**Liprin-alpha 4 (Ppfia4) in Mus musculus**

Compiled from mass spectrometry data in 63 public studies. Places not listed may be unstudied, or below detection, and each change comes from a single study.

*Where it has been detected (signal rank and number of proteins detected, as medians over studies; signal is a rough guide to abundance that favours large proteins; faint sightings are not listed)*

Purkinje cells [rank 1000 of 2600 (1 study)]
hippocampus [rank 2100 of 6500 (13 studies, middle half 1800 to 2900)]
nucleus accumbens [rank 2000 of 5400 (1 study)]
hypothalamus [rank 2200 of 6200 (4 studies, 1500 to 2700)]
thalamus [rank 2600 of 8800 (1 study)]
cerebellum [rank 2000 of 4800 (6 studies, 930 to 3000)]
brain [rank 2400 of 6000 (21 studies, middle half 1800 to 3400)]
dentate gyrus [rank 2200 of 4700 (1 study)]
nucleus pulposus [rank 2100 of 4300 (1 study)]
cerebral cortex [rank 2900 of 6700 (6 studies, 2000 to 4800)]
prefrontal cortex [rank 3000 of 6200 (3 studies, 2600 to 3200)]
hippocampal neurons [rank 3400 of 7300 (2 studies, 2600 to 4300)]
cultured hippocampal neurons [rank 2700 of 4400 (1 study)]
primary neurons [rank 4100 of 9200 (1 study)]
striatum [rank 3100 of 5100 (5 studies, 1500 to 3400)]
liver [rank 4600 of 11000 (1 study)]
embryonic fibroblasts [rank 3900 of 6400 (1 study)]
kidney [rank 5100 of 11000 (1 study)]
spinal cord stem cell cultures [rank 4500 of 7700 (1 study)]

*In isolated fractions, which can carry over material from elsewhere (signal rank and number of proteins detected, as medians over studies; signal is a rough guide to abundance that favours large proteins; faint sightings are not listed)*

striatum, synaptosomes [rank 1400 of 7800 (1 study)]
cerebral cortex, synaptoneurosomes [rank 1900 of 8600 (1 study)]

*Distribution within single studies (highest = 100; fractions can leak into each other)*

brain 100, liver 33, kidney 27
cerebellum 100, hippocampus 73, septum 56, tectum 52, down to frontal cortex 40

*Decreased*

YFP-high sorted Purkinje neurons of mice | Mfn2 knockout vs control, at 8 weeks | 2-fold (n=3)

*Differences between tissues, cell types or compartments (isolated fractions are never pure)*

Mus musculus | cerebellum vs frontal cortex | 2.4-fold higher (n=8)
Mus musculus | hippocampus vs cerebral cortex | 2-fold higher (n=16)
Mus musculus | kidney vs brain | 3.7-fold lower (n=2)
Mus musculus | liver vs brain | 3.5-fold lower (n=2)
Mus musculus | liver vs brain | 3.1-fold lower (n=2)

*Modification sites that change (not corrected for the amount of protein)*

S720 phosphorylation (B8QI36): cultured hippocampal neurons from mouse embryos (DIV21) | high KCl (56 mM, 5 min) vs low KCl (5.6 mM, 5 min) | 1.7-fold higher (n=4)